## Fecal metabolites of male Swiss Webster mice mono-colonized with an Anaerostipes strain for nine days

Germ-free male Swiss Webster mice were colonized with a single Anaerostipes strain, a butyrate-producing Firmicute of the human gut, and feces were collected nine days later. The mice ate standard chow. Compounds were assigned by matching retention time and mass to authentic standards.

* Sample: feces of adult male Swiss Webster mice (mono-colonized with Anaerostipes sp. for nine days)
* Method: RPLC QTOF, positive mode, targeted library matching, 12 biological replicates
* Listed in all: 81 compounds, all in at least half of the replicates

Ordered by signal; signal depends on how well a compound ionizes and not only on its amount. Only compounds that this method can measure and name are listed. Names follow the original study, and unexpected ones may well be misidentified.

| Rank | Name | Seen in |
| --- | --- | --- |
| 1 | Phenylalanine | 12/12 |
| 2 | Choline | 12/12 |
| 3 | Proline | 12/12 |
| 4 | 5-Aminopentanoic acid or Valine | 12/12 |
| 5 | Creatinine | 12/12 |
| 6 | Glutamine | 12/12 |
| 7 | Tryptophan | 12/12 |
| 8 | Hexose phosphate | 12/12 |
| 9 | Glutamic acid or N-Methyl-aspartic acid | 12/12 |
| 10 | Arginine | 12/12 |
| 11 | Tyrosine | 7/12 |
| 12 | Alanine or Beta-Alanine or Sarcosine | 12/12 |
| 13 | Asparagine | 12/12 |
| 14 | 1-Aminocyclopropane-1-carboxylic acid | 12/12 |
| 15 | Methionine | 7/12 |
| 16 | Serine | 12/12 |
| 17 | Lysine | 12/12 |
| 18 | Histidine | 12/12 |
| 19 | Creatine | 12/12 |
| 20 | 1,6-Anhydroglucose | 12/12 |
| 21 | 4-Hydroxyproline or 5-Aminolevulinic acid | 7/12 |
| 22 | Methylnicotinic acid | 12/12 |
| 23 | Aspartic acid | 12/12 |
| 24 | Betaine | 12/12 |
| 25 | N-Acetyllysine | 7/12 |
| 26 | N6,N6,N6-Trimethyllysine | 12/12 |
| 27 | Glycerophosphocholine | 12/12 |
| 28 | Nicotinic acid or Picolinic acid | 12/12 |
| 29 | 2-Aminoadipic acid | 12/12 |
| 30 | Carnitine | 12/12 |
| 31 | Citrulline | 12/12 |
| 32 | Cytosine | 7/12 |
| 33 | Pyridoxamine | 12/12 |
| 34 | Maltotriose or Raffinose | 12/12 |
| 35 | Adenosine | 12/12 |
| 36 | Disaccharide | 12/12 |
| 37 | CAR 12:0 | 12/12 |
| 38 | Spermidine | 12/12 |
| 39 | 3-Hydroxypropionic acid | 12/12 |
| 40 | 4-Guanidinobutanoic acid | 12/12 |
| 41 | Homocitrulline | 12/12 |
| 42 | 5-Hydroxyindoleacetic acid | 12/12 |
| 43 | Deoxycytidine | 12/12 |
| 44 | 1-Methylnicotinamide | 12/12 |
| 45 | Allantoin | 12/12 |
| 46 | 5-Methylcytosine | 12/12 |
| 47 | Deoxycarnitine | 12/12 |
| 48 | Aminobutyric acid | 12/12 |
| 49 | Hexosamine | 12/12 |
| 50 | Pyridoxine | 12/12 |
| 51 | Cadaverine | 12/12 |
| 52 | Ornithine | 12/12 |
| 53 | Uridine | 7/12 |
| 54 | Trigonelline | 12/12 |
| 55 | Norepinephrine | 7/12 |
| 56 | CAR 10:0 | 12/12 |
| 57 | Gluconolactone or Gulonic acid gamma-lactone | 7/12 |
| 58 | Cinnamoylglycine | 12/12 |
| 59 | Cystine | 12/12 |
| 60 | N-Acetylputrescine | 7/12 |
| 61 | Agmatine | 12/12 |
| 62 | Hexose | 12/12 |
| 63 | CAR 8:0 | 12/12 |
| 64 | Riboflavin | 12/12 |
| 65 | CAR 3:0 | 7/12 |
| 66 | 5-Hydroxytryptophan | 12/12 |
| 67 | Putrescine | 12/12 |
| 68 | Galactitol or Mannitol | 12/12 |
| 69 | Suberic acid | 7/12 |
| 70 | 5'-Methylthioadenosine | 12/12 |
| 71 | 2,6-Dimethoxybenzoic acid | 12/12 |
| 72 | Isovalerylglycine | 7/12 |
| 73 | Phenylpropiolic acid | 7/12 |
| 74 | 5-Hydroxylysine | 7/12 |
| 75 | N-Acetylleucine | 7/12 |
| 76 | N-Acetylphenylalanine | 7/12 |
| 77 | Glucosamine 6-phosphate | 7/12 |
| 78 | Rhamnose or Fucose | 12/12 |
| 79 | N-Acetylglutamic acid | 7/12 |
| 80 | Fumaric acid | 7/12 |
| 81 | Indolelactic acid | 7/12 |

Amino acids, choline and creatinine lead the list. A hexose phosphate signal also ranks high. The 12 replicates outnumber the 3–8 mice per group used in these experiments, so some are repeat samples from the same animals.